SAOUHSC_01735 ThiF domain-containing protein, Staphylococcus aureus

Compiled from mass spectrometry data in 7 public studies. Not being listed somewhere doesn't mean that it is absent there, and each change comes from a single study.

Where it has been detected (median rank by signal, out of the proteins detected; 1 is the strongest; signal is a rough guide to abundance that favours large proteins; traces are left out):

- cultured cells	no. 700 of 1500 (5 studies, 390 to 840)

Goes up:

- monensin-resistant mutant 2 vs susceptible parent strain, in Staphylococcus aureus USA300 JE2 strains grown in Mueller-Hinton broth: 1.4-fold (n=2)
- monensin-resistant mutant 3 vs susceptible parent strain, in Staphylococcus aureus USA300 JE2 strains grown in Mueller-Hinton broth: 1.6-fold (n=2)
- monensin-resistant mutant 4 vs susceptible parent strain, in Staphylococcus aureus USA300 JE2 strains grown in Mueller-Hinton broth: 1.5-fold (n=2)
- TiO2 nanotube surface vs plain 3D-printed titanium surface, in Staphylococcus aureus NCTC 8325 bacteria adhered to 3D-printed Ti-6Al-4V ELI surfaces for 8 h: quantified only in TiO2 nanotubes (n=3)